Sus scrofa Uncharacterized protein (LAMC1) [F1S663]

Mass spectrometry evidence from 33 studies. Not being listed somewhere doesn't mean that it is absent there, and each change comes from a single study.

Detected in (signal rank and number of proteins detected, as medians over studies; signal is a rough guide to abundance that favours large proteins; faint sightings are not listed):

* artery | rank 40 of 2100 (1 study)
* endometrium | rank 91 of 5100 (1 study)
* anterior pituitary cells | rank 130 of 6400 (1 study)
* breast | rank 89 of 2200 (1 study)
* small intestine submucosa | rank 77 of 1300 (1 study)
* lung | rank 180 of 4600 (1 study)
* longissimus dorsi muscle | rank 200 of 5100 (1 study)
* lung lower lobe | rank 160 of 3200 (1 study)
* heart | rank 100 of 1400 (1 study)
* fermented sausage (Sus scrofa with Lactococcus lactis) | rank 130 of 1900 (1 study)
* lung upper lobe | rank 160 of 2900 (1 study)
* left atrium | rank 230 of 5200 (1 study)
* left ventricle | rank 230 of 5000 (1 study)
* right ventricle | rank 240 of 5000 (1 study)
* granulosa cells | rank 240 of 3700 (2 studies, 180 to 300)
* vocal fold | rank 160 of 1600 (1 study)
* lung | rank 270 of 4200 (2 studies, 110 to 430)
* right atrium | rank 380 of 5200 (1 study)
* kidney | rank 380 of 3300 (1 study)
* heart | rank 330 of 2400 (1 study)
* skeletal muscle | rank 190 of 780 (1 study)
* heart left ventricle | rank 350 of 2400 (2 studies, 200 to 510)
* glomerulus | rank 340 of 1400 (1 study)
* cerebrospinal fluid | rank 250 of 740 (1 study)
* pancreas | rank 790 of 6500 (2 studies, 480 to 1100)
* skeletal muscle | rank 450 of 1900 (2 studies, 310 to 580)
* caudate nucleus | rank 1300 of 5100 (1 study)
* blood plasma | rank 710 of 1000 (1 study)
* jejunum (Sus scrofa domesticus with Porcine epidemic diarrhea virus) | rank 860 of 1300 (1 study)
* pituitary gland | rank 2300 of 6400 (1 study)
* pancreatic ductal organoids | rank 2600 of 8300 (1 study)
* airway leukocytes | rank 1400 of 2400 (1 study)
* liver | rank 2400 of 5600 (1 study)
* stomach pylorus | rank 1900 of 3000 (1 study)

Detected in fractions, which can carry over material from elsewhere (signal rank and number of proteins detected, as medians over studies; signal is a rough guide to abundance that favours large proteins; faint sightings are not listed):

* artery, decellularized extracellular matrix | rank 47 of 2400 (1 study)
* breast, decellularized extracellular matrix | rank 38 of 1300 (1 study)
* heart, extracellular matrix | rank 25 of 530 (1 study)
* stomach, extracellular matrix | rank 75 of 560 (1 study)
* stomach, decellularized extracellular matrix | rank 59 of 310 (1 study)
* small intestine, decellularized extracellular matrix | rank 77 of 320 (1 study)
* small intestine, extracellular matrix | rank 120 of 700 (1 study)

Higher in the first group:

* abdominal sepsis with early APRV vs sham laparotomy [blood plasma of female Yorkshire pigs depleted of abundant proteins, 36 h into the experiment]: 2.8× (n=4)

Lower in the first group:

* 6 months vs 0 months old, large-body Lijiang pigs [longissimus dorsi muscle of large-body Lijiang pigs]: 2.7× (n=3)
* 6 months vs 0 months old, small-body Lijiang pigs [longissimus dorsi muscle of small-body Lijiang pigs]: 1.7× (n=3)